TG 16:0_18:0_22:0

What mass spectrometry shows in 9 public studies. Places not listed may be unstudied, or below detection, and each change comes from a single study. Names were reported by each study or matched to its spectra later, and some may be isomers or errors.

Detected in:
  skeletal muscle (Danio rerio)  1 study
  whole body (Haemonchus contortus)  1 study
  blood plasma (Homo sapiens)  1 study
  MIA PaCa-2 cells (Homo sapiens)  1 study
  adrenal gland (Mus musculus)  1 study
  brown adipose tissue (Mus musculus)  1 study
  kidney (Mus musculus)  1 study
  blood plasma (Mus musculus)  1 study
  liver (Mus musculus)  1 study
  perigonadal white adipose tissue (Mus musculus)  1 study
  blood plasma (Rattus norvegicus)  1 study

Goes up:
  after meal vs before meal, control low-fat diet, in blood plasma of rats fed a low-fat control diet: 2x (n=10)
  high-fat diet vs low-fat control diet, before meal, in blood plasma of rats fed a high-fat diet vs blood plasma of rats fed a low-fat control diet: 1.7x (n=10)